# Protein content of human HFFF-TERT fibroblasts 24 hours after HCMV or mock infection, with or without MG132 or bortezomib (rows 1–364 of 7288)

Human foetal foreskin fibroblasts immortalized with telomerase (HFFF-TERT) were infected with human cytomegalovirus strain Merlin or mock-infected and collected as whole-cell lysates at 24 hours. Cultures were treated with MG132, an inhibitor of the proteasome and of lysosomal cathepsins, or with the selective proteasome inhibitor bortezomib, or left untreated. Comparing these conditions helps separate proteasomal from other routes by which the virus degrades host proteins. The page combines all conditions into one view of what these cells contain.

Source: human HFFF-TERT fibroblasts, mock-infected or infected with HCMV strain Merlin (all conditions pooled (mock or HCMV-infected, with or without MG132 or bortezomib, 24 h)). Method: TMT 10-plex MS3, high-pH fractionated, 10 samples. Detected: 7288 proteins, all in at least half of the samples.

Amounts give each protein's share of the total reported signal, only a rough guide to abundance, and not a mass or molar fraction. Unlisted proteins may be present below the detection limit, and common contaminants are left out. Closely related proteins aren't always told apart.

AHNAK, Neuroblast differentiation-associated protein AHNAK  1.6%
PLEC, Plectin  0.82%
MYH9, Myosin-9  0.81%
FLNA, Filamin-A  0.66%
VIM, Vimentin  0.5%
VCL, Vinculin  0.49%
FN1, Fibronectin  0.42%
DYNC1H1, Cytoplasmic dynein 1 heavy chain 1  0.37%
EEF2, Elongation factor 2  0.34%
HSP90AA1, Heat shock protein HSP 90-alpha  0.31%
LMNA, Prelamin-A/C  0.3%
COL6A3, Collagen alpha-3(VI) chain  0.3%
PKM, Pyruvate kinase PKM  0.3%
HSPA8, Heat shock cognate 71 kDa protein  0.29%
EEF1A1P5, Putative elongation factor 1-alpha-like 3  0.28%
TLN1, Talin-1  0.28%
GAPDH, Glyceraldehyde-3-phosphate dehydrogenase  0.26%
TUBA1A, Tubulin alpha-1A chain  0.25%
MAP4, Microtubule-associated protein 4  0.25%
SPTAN1, Spectrin alpha chain, non-erythrocytic 1  0.24%
TAGLN, Transgelin  0.24%
SPTBN1, Spectrin beta chain, non-erythrocytic 1  0.23%
HSP90B1, Endoplasmin  0.23%
ENO1, Alpha-enolase  0.22%
ANXA6, Annexin A6  0.22%
MYOF, Myoferlin  0.22%
IQGAP1, Ras GTPase-activating-like protein IQGAP1  0.22%
HSPA5, Endoplasmic reticulum chaperone BiP  0.21%
ACTN1, Alpha-actinin-1  0.2%
MAP1B, Microtubule-associated protein 1B  0.2%
CALD1, Caldesmon  0.19%
HNRNPM, Heterogeneous nuclear ribonucleoprotein M  0.19%
PRKDC, DNA-dependent protein kinase catalytic subunit  0.19%
ANXA2P2, Putative annexin A2-like protein  0.19%
CLTC, Clathrin heavy chain 1  0.18%
HSPA1B, Heat shock 70 kDa protein 1B  0.18%
MYH10, Myosin-10  0.18%
RRBP1, Ribosome-binding protein 1  0.18%
TUBB3, Tubulin beta-3 chain  0.18%
DST, Dystonin  0.17%
MSN, Moesin  0.16%
MACF1, Microtubule-actin cross-linking factor 1, isoforms 1/2/3/4/5  0.16%
CALR, Calreticulin  0.16%
ACTN4, Alpha-actinin-4  0.16%
TAGLN2, Transgelin-2  0.15%
P4HB, Protein disulfide-isomerase  0.15%
PGK1, Phosphoglycerate kinase 1  0.15%
HDLBP, Vigilin  0.15%
HSPA9, Stress-70 protein, mitochondrial  0.15%
EPRS1, Bifunctional glutamate/proline--tRNA ligase  0.14%
HSPA4, Heat shock 70 kDa protein 4  0.14%
ACLY, ATP-citrate synthase  0.14%
EIF3A, Eukaryotic translation initiation factor 3 subunit A  0.14%
EEF1A2, Elongation factor 1-alpha 2  0.14%
CCT5, T-complex protein 1 subunit epsilon  0.14%
H4C1, Histone H4  0.13%
H2BC18, Histone H2B type 2-F  0.13%
NCL, Nucleolin  0.13%
PDIA3, Protein disulfide-isomerase A3  0.13%
TKT, Transketolase  0.13%
ANXA5, Annexin A5  0.13%
SEPTIN9, Septin-9  0.13%
HSPD1, 60 kDa heat shock protein, mitochondrial  0.13%
STIP1, Stress-induced-phosphoprotein 1  0.13%
PFN1, Profilin-1  0.13%
UCHL1, Ubiquitin carboxyl-terminal hydrolase isozyme L1  0.13%
PPIA, Peptidyl-prolyl cis-trans isomerase A  0.12%
GCN1, Stalled ribosome sensor GCN1  0.12%
RPL5, Large ribosomal subunit protein uL18  0.12%
NUMA1, Nuclear mitotic apparatus protein 1  0.12%
FLNB, Filamin-B  0.12%
TUBB4B, Tubulin beta-4B chain  0.12%
RANBP2, E3 SUMO-protein ligase RanBP2  0.12%
TPR, Nucleoprotein TPR  0.12%
LGALS1, Galectin-1  0.11%
ANPEP, Aminopeptidase N  0.11%
PLS3, Plastin-3  0.11%
ILF3, Interleukin enhancer-binding factor 3  0.11%
EZR, Ezrin  0.11%
LDHA, L-lactate dehydrogenase A chain  0.11%
YWHAZ, 14-3-3 protein zeta/delta  0.11%
CAP1, Adenylyl cyclase-associated protein 1  0.11%
CCT8, T-complex protein 1 subunit theta  0.11%
UTRN, Utrophin  0.11%
LRP1, Prolow-density lipoprotein receptor-related protein 1  0.11%
FASN, Fatty acid synthase  0.11%
HSPH1, Heat shock protein 105 kDa  0.11%
SNRNP200, U5 small nuclear ribonucleoprotein 200 kDa helicase  0.11%
SERPINH1, Serpin H1  0.11%
RPS3, Small ribosomal subunit protein uS3  0.11%
GOLGB1, Golgin subfamily B member 1  0.11%
PA2G4, Proliferation-associated protein 2G4  0.1%
CCT2, T-complex protein 1 subunit beta  0.1%
RPL3, Large ribosomal subunit protein uL3  0.1%
CANX, Calnexin  0.1%
PDIA4, Protein disulfide-isomerase A4  0.1%
ATP5F1A, ATP synthase F(1) complex subunit alpha, mitochondrial  0.1%
HSP90AB1, Heat shock protein HSP 90-beta  0.1%
DPYSL2, Dihydropyrimidinase-related protein 2  0.1%
XRCC6, X-ray repair cross-complementing protein 6  0.1%
ACTB, Actin, cytoplasmic 1  0.1%
GSN, Gelsolin  0.1%
COPA, Coatomer subunit alpha  0.1%
SFPQ, Splicing factor, proline- and glutamine-rich  0.099%
VCP, Transitional endoplasmic reticulum ATPase  0.099%
ALDOA, Fructose-bisphosphate aldolase A  0.099%
COL6A1, Collagen alpha-1(VI) chain  0.098%
MTHFD1, C-1-tetrahydrofolate synthase, cytoplasmic  0.098%
CAST, Calpastatin  0.098%
COL1A1, Collagen alpha-1(I) chain  0.098%
THBS1, Thrombospondin-1  0.098%
NME2, Nucleoside diphosphate kinase B  0.097%
HNRNPU, Heterogeneous nuclear ribonucleoprotein U  0.097%
CCT4, T-complex protein 1 subunit delta  0.096%
KTN1, Kinectin  0.096%
MVP, Major vault protein  0.094%
CAVIN1, Caveolae-associated protein 1  0.094%
MDH2, Malate dehydrogenase, mitochondrial  0.094%
LMO7, LIM domain only protein 7  0.094%
EPB41L2, Band 4.1-like protein 2  0.094%
TPM4, Tropomyosin alpha-4 chain  0.094%
MAP1A, Microtubule-associated protein 1A  0.093%
EHD2, EH domain-containing protein 2  0.093%
EIF4G1, Eukaryotic translation initiation factor 4 gamma 1  0.093%
XRCC5, X-ray repair cross-complementing protein 5  0.093%
PRPF8, Pre-mRNA-processing-splicing factor 8  0.092%
CKAP4, Cytoskeleton-associated protein 4  0.091%
HNRNPR, Heterogeneous nuclear ribonucleoprotein R  0.091%
LRPPRC, Leucine-rich PPR motif-containing protein, mitochondrial  0.091%
ANXA1, Annexin A1  0.091%
PDCD6IP, Programmed cell death 6-interacting protein  0.091%
SND1, Staphylococcal nuclease domain-containing protein 1  0.091%
PSMC3, 26S proteasome regulatory subunit 6A  0.091%
AARS1, Alanine--tRNA ligase, cytoplasmic  0.091%
TRIM28, Transcription intermediary factor 1-beta  0.09%
ITGB1, Integrin beta-1  0.09%
YWHAE, 14-3-3 protein epsilon  0.09%
CCT3, T-complex protein 1 subunit gamma  0.089%
PRDX1, Peroxiredoxin-1  0.089%
DPYSL3, Dihydropyrimidinase-related protein 3  0.088%
UBA1, Ubiquitin-like modifier-activating enzyme 1  0.088%
NEXN, Nexilin  0.087%
NPM1, Nucleophosmin  0.087%
LASP1, LIM and SH3 domain protein 1  0.087%
NONO, Non-POU domain-containing octamer-binding protein  0.087%
MYLK, Myosin light chain kinase, smooth muscle  0.087%
ATP5F1B, ATP synthase F(1) complex subunit beta, mitochondrial  0.085%
RPL4, Large ribosomal subunit protein uL4  0.084%
YWHAQ, 14-3-3 protein theta  0.083%
CNN2, Calponin-2  0.083%
COPG1, Coatomer subunit gamma-1  0.083%
CD44, CD44 antigen  0.082%
LIMA1, LIM domain and actin-binding protein 1  0.082%
RPS9, Small ribosomal subunit protein uS4  0.082%
PSMD1, 26S proteasome non-ATPase regulatory subunit 1  0.082%
HNRNPA2B1, Heterogeneous nuclear ribonucleoproteins A2/B1  0.081%
RPS3A, Small ribosomal subunit protein eS1  0.081%
WDR1, WD repeat-containing protein 1  0.08%
TPM3, Tropomyosin alpha-3 chain  0.08%
IMMT, MICOS complex subunit MIC60  0.08%
CKAP5, Cytoskeleton-associated protein 5  0.079%
TNC, Tenascin  0.079%
HADHA, Trifunctional enzyme subunit alpha, mitochondrial  0.079%
YARS1, Tyrosine--tRNA ligase, cytoplasmic  0.079%
HNRNPA3, Heterogeneous nuclear ribonucleoprotein A3  0.079%
MYL6, Myosin light polypeptide 6  0.078%
FLII, Protein flightless-1 homolog  0.078%
HNRNPK, Heterogeneous nuclear ribonucleoprotein K  0.077%
GOLGA4, Golgin subfamily A member 4  0.077%
HYOU1, Hypoxia up-regulated protein 1  0.077%
MME, Neprilysin  0.077%
CAND1, Cullin-associated NEDD8-dissociated protein 1  0.077%
PABPC1, Polyadenylate-binding protein 1  0.077%
ARCN1, Coatomer subunit delta  0.077%
NES, Nestin  0.077%
RPN1, Dolichyl-diphosphooligosaccharide--protein glycosyltransferase subunit 1  0.076%
GARS1, Glycine--tRNA ligase  0.076%
TLN2, Talin-2  0.076%
GDI2, Rab GDP dissociation inhibitor beta  0.075%
PLIN3, Perilipin-3  0.075%
TALDO1, Transaldolase  0.074%
UBR4, E3 ubiquitin-protein ligase UBR4  0.073%
EEF1D, Elongation factor 1-delta  0.073%
FERMT2, Fermitin family homolog 2  0.073%
FSCN1, Fascin  0.073%
NAA15, N-alpha-acetyltransferase 15, NatA auxiliary subunit  0.072%
COPB2, Coatomer subunit beta'  0.072%
SEPTIN2, Septin-2  0.072%
DCTN1, Dynactin subunit 1  0.072%
RPS2, Small ribosomal subunit protein uS5  0.071%
EEF1G, Elongation factor 1-gamma  0.071%
DDX3X, ATP-dependent RNA helicase DDX3X  0.071%
ADH5, Alcohol dehydrogenase class-3  0.07%
TPI1, Triosephosphate isomerase  0.07%
UGDH, UDP-glucose 6-dehydrogenase  0.07%
LARS1, Leucine--tRNA ligase, cytoplasmic  0.069%
PSMC2, 26S proteasome regulatory subunit 7  0.069%
CTSD, Cathepsin D  0.069%
CLIC4, Chloride intracellular channel protein 4  0.068%
PPIB, Peptidyl-prolyl cis-trans isomerase B  0.068%
EEA1, Early endosome antigen 1  0.068%
CCT6A, T-complex protein 1 subunit zeta  0.068%
TUBB6, Tubulin beta-6 chain  0.068%
SF3B1, Splicing factor 3B subunit 1  0.067%
DHX9, ATP-dependent RNA helicase A  0.067%
ZYX, Zyxin  0.067%
ILK, Scaffold protein ILK  0.067%
EIF5B, Eukaryotic translation initiation factor 5B  0.066%
SEC31A, Protein transport protein Sec31A  0.066%
PARP1, Poly [ADP-ribose] polymerase 1  0.066%
HNRNPA1, Heterogeneous nuclear ribonucleoprotein A1  0.065%
CSDE1, Cold shock domain-containing protein E1  0.065%
LMNB2, Lamin-B2  0.065%
AP2B1, AP-2 complex subunit beta  0.065%
H3C1, Histone H3.1  0.065%
PSMC5, 26S proteasome regulatory subunit 8  0.065%
PRKCSH, Glucosidase 2 subunit beta  0.065%
DDB1, DNA damage-binding protein 1  0.065%
DDX17, Probable ATP-dependent RNA helicase DDX17  0.065%
RPL21, Large ribosomal subunit protein eL21  0.065%
RARS1, Arginine--tRNA ligase, cytoplasmic  0.064%
CFL1, Cofilin-1  0.064%
CCT7, T-complex protein 1 subunit eta  0.064%
ROCK2, Rho-associated protein kinase 2  0.064%
PABPC4, Polyadenylate-binding protein 4  0.064%
HNRNPL, Heterogeneous nuclear ribonucleoprotein L  0.064%
UGP2, UTP--glucose-1-phosphate uridylyltransferase  0.064%
RPL7A, Large ribosomal subunit protein eL8  0.064%
RECQL, ATP-dependent DNA helicase Q1  0.063%
MYO1C, Unconventional myosin-Ic  0.063%
HNRNPUL2, Heterogeneous nuclear ribonucleoprotein U-like protein 2  0.063%
RPL32, Large ribosomal subunit protein eL32  0.063%
HSPB1, Heat shock protein beta-1  0.063%
COL6A2, Collagen alpha-2(VI) chain  0.062%
UBC, Polyubiquitin-C  0.062%
CALU, Calumenin  0.061%
CFL2, Cofilin-2  0.061%
DDX1, ATP-dependent RNA helicase DDX1  0.061%
CORO1C, Coronin-1C  0.061%
PRRC2C, Protein PRRC2C  0.061%
TCP1, T-complex protein 1 subunit alpha  0.061%
SEPTIN7, Septin-7  0.06%
IDH1, Isocitrate dehydrogenase [NADP] cytoplasmic  0.06%
CTNND1, Catenin delta-1  0.06%
CNN3, Calponin-3  0.06%
SSB, Lupus La protein  0.06%
ATP1A1, Sodium/potassium-transporting ATPase subunit alpha-1  0.06%
MYH11, Myosin-11  0.059%
UACA, Uveal autoantigen with coiled-coil domains and ankyrin repeats  0.059%
CTNNA1, Catenin alpha-1  0.059%
RPL24, Large ribosomal subunit protein eL24  0.059%
DSTN, Destrin  0.059%
RPL8, Large ribosomal subunit protein uL2  0.059%
PDLIM7, PDZ and LIM domain protein 7  0.059%
MKI67, Proliferation marker protein Ki-67  0.059%
G6PD, Glucose-6-phosphate 1-dehydrogenase  0.058%
HMGB1, High mobility group protein B1  0.058%
IPO5, Importin-5  0.058%
HSPA2, Heat shock-related 70 kDa protein 2  0.058%
PPP2R1A, Serine/threonine-protein phosphatase 2A 65 kDa regulatory subunit A alpha isoform  0.058%
RPL10, Large ribosomal subunit protein uL16  0.058%
BCAP31, B-cell receptor-associated protein 31  0.058%
PYGB, Glycogen phosphorylase, brain form  0.058%
SYNE1, Nesprin-1  0.058%
EIF3CL, Eukaryotic translation initiation factor 3 subunit C-like protein  0.058%
COPB1, Coatomer subunit beta  0.057%
HSPG2, Basement membrane-specific heparan sulfate proteoglycan core protein  0.057%
ASPH, Aspartyl/asparaginyl beta-hydroxylase  0.057%
TXN, Thioredoxin  0.057%
DDX39B, Spliceosome RNA helicase DDX39B  0.057%
SRP54, Signal recognition particle subunit SRP54  0.057%
HNRNPC, Heterogeneous nuclear ribonucleoproteins C1/C2  0.057%
RPS10, Small ribosomal subunit protein eS10  0.057%
LMNB1, Lamin-B1  0.057%
MATR3, Matrin-3  0.057%
TOP1, DNA topoisomerase 1  0.057%
ITGAV, Integrin alpha-V  0.056%
PPP1R12A, Protein phosphatase 1 regulatory subunit 12A  0.056%
RPL13A, Large ribosomal subunit protein uL13  0.056%
NSF, Vesicle-fusing ATPase  0.056%
PSMA1, Proteasome subunit alpha type-1  0.056%
HUWE1, E3 ubiquitin-protein ligase HUWE1  0.056%
KIF5B, Kinesin-1 heavy chain  0.056%
PSMD12, 26S proteasome non-ATPase regulatory subunit 12  0.056%
S100A6, Protein S100-A6  0.055%
EIF2S2, Eukaryotic translation initiation factor 2 subunit 2  0.055%
GSPT1, Eukaryotic peptide chain release factor GTP-binding subunit ERF3A  0.055%
SMC1A, Structural maintenance of chromosomes protein 1A  0.055%
COL1A2, Collagen alpha-2(I) chain  0.055%
P4HA1, Prolyl 4-hydroxylase subunit alpha-1  0.055%
DDX21, Nucleolar RNA helicase 2  0.055%
USP14, Ubiquitin carboxyl-terminal hydrolase 14  0.055%
RPL13, Large ribosomal subunit protein eL13  0.055%
PSMD2, 26S proteasome non-ATPase regulatory subunit 2  0.055%
NPEPPS, Puromycin-sensitive aminopeptidase  0.055%
MXRA5, Matrix-remodeling-associated protein 5  0.055%
NUDC, Nuclear migration protein nudC  0.054%
PCNA, Proliferating cell nuclear antigen  0.054%
PFKP, ATP-dependent 6-phosphofructokinase, platelet type  0.054%
CAPN2, Calpain-2 catalytic subunit  0.054%
GDI1, Rab GDP dissociation inhibitor alpha  0.053%
CLIP1, CAP-Gly domain-containing linker protein 1  0.053%
AHCY, Adenosylhomocysteinase  0.053%
PHGDH, D-3-phosphoglycerate dehydrogenase  0.053%
NAMPT, Nicotinamide phosphoribosyltransferase  0.053%
CAPZB, F-actin-capping protein subunit beta  0.053%
RPL7, Large ribosomal subunit protein uL30  0.053%
AP2A1, AP-2 complex subunit alpha-1  0.053%
TPT1, Translationally-controlled tumor protein  0.052%
LDHB, L-lactate dehydrogenase B chain  0.052%
SYNCRIP, Heterogeneous nuclear ribonucleoprotein Q  0.052%
GFPT1, Glutamine--fructose-6-phosphate aminotransferase [isomerizing] 1  0.052%
RPL9, Large ribosomal subunit protein uL6  0.052%
FKBP10, Peptidyl-prolyl cis-trans isomerase FKBP10  0.052%
CNN1, Calponin-1  0.052%
ALCAM, CD166 antigen  0.051%
RUVBL2, RuvB-like 2  0.051%
GANAB, Neutral alpha-glucosidase AB  0.051%
KHSRP, Far upstream element-binding protein 2  0.051%
TUFM, Elongation factor Tu, mitochondrial  0.051%
THRAP3, Thyroid hormone receptor-associated protein 3  0.051%
NNT, NAD(P) transhydrogenase, mitochondrial  0.051%
TNKS1BP1, 182 kDa tankyrase-1-binding protein  0.051%
CAV1, Caveolin-1  0.051%
STAT1, Signal transducer and activator of transcription 1-alpha/beta  0.051%
ATP2B4, Plasma membrane calcium-transporting ATPase 4  0.051%
TXNDC5, Thioredoxin domain-containing protein 5  0.051%
FKBP4, Peptidyl-prolyl cis-trans isomerase FKBP4  0.051%
IFI16, Gamma-interferon-inducible protein 16  0.05%
ATIC, Bifunctional purine biosynthesis protein ATIC  0.05%
PGAM1, Phosphoglycerate mutase 1  0.05%
TNS1, Tensin-1  0.05%
CTTN, Src substrate cortactin  0.05%
COL12A1, Collagen alpha-1(XII) chain  0.05%
HEXB, Beta-hexosaminidase subunit beta  0.05%
CD109, CD109 antigen  0.05%
GSTP1, Glutathione S-transferase P  0.05%
PSMC4, 26S proteasome regulatory subunit 6B  0.05%
FH, Fumarate hydratase, mitochondrial  0.05%
EFTUD2, 116 kDa U5 small nuclear ribonucleoprotein component  0.05%
RPS6, Small ribosomal subunit protein eS6  0.05%
ANXA2, Annexin A2  0.05%
DNAJC13, DnaJ homolog subfamily C member 13  0.05%
ADAR, Double-stranded RNA-specific adenosine deaminase  0.05%
RPL14, Large ribosomal subunit protein eL14  0.05%
SLK, STE20-like serine/threonine-protein kinase  0.05%
SF3B2, Splicing factor 3B subunit 2  0.05%
SNX6, Sorting nexin-6  0.049%
RPL17, Large ribosomal subunit protein uL22  0.049%
XPO1, Exportin-1  0.049%
PGD, 6-phosphogluconate dehydrogenase, decarboxylating  0.049%
NASP, Nuclear autoantigenic sperm protein  0.049%
IGF2BP3, Insulin-like growth factor 2 mRNA-binding protein 3  0.049%
ACIN1, Apoptotic chromatin condensation inducer in the nucleus  0.049%
SMC3, Structural maintenance of chromosomes protein 3  0.048%
HSD17B4, Peroxisomal multifunctional enzyme type 2  0.048%
PSMC1, 26S proteasome regulatory subunit 4  0.048%
SARS1, Serine--tRNA ligase, cytoplasmic  0.048%
ATP2A2, Sarcoplasmic/endoplasmic reticulum calcium ATPase 2  0.048%
RTCB, RNA-splicing ligase RtcB homolog  0.048%
PRDX6, Peroxiredoxin-6  0.048%
PALLD, Palladin  0.048%
GSTO1, Glutathione S-transferase omega-1  0.048%
RPL23A, Large ribosomal subunit protein uL23  0.048%

Cytoskeletal and adhesion proteins dominate, including AHNAK, plectin, myosin-9, filamin-A, vimentin, vinculin and talin-1, with fibronectin and collagen VI alpha-3 reflecting the matrix made by fibroblasts. Transgelin and caldesmon, actin-binding proteins linked to contractile fibroblasts, also rank high. The pooled material mixes mock, infected and inhibitor-treated cells.